C4-dicarboxylic acid transporter DauA (dauA) in Escherichia coli

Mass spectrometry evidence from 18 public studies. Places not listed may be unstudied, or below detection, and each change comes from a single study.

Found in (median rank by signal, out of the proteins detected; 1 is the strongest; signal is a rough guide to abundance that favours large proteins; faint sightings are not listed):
* cultured cells (Escherichia coli with Eggerthella lenta) [#670 of 1300 (1 study)]
* cultured cells [#1200 of 2300 (12 studies, middle half 1000 to 1400)]
* biofilm [#1600 of 2400 (1 study)]
* cultured cells (Escherichia coli with Escherichia virus T7) [#1900 of 2700 (1 study)]

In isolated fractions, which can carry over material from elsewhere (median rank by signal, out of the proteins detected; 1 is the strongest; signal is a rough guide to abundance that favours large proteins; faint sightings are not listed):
* cultured cells, membrane vesicles, gradient fraction 4 [#460 of 2000 (1 study)]
* cultured cells, membrane vesicles, gradient fraction 3 [#450 of 1600 (1 study)]
* cultured cells, membrane vesicles, gradient fraction 5 [#560 of 2000 (1 study)]

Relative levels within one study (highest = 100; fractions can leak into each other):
* fractions of cultured cells: membrane vesicles, gradient fraction 4 100, membrane vesicles, gradient fraction 3 84, membrane vesicles, gradient fraction 5 74, membrane vesicles, gradient fraction 2 60, down to membrane vesicles 27

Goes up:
* rpoB H526Y mutant vs wild type [Escherichia coli MG1655 cultures grown to mid-log phase]: 3x (n=3)
* corramycin (0.125x MIC) vs DMSO [Escherichia coli ATCC 25922 cells grown in LB to early stationary phase]: 1.5x (n=4)

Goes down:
* aerobic vs anaerobic growth, wild type [uropathogenic Escherichia coli CFT073 cells grown in MOPS glucose minimal medium]: 2.5x (n=3)
* aerobic vs anaerobic growth, wild type [Escherichia coli K-12 MG1655 cells grown in MOPS glucose minimal medium]: 2.5x (n=3)

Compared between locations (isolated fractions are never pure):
* Tris/Triton X-100-soluble fraction vs Tris-soluble fraction [Escherichia coli K-12 MG1655 cells grown in LB to early stationary phase]: quantified only in Triton-soluble (n=3)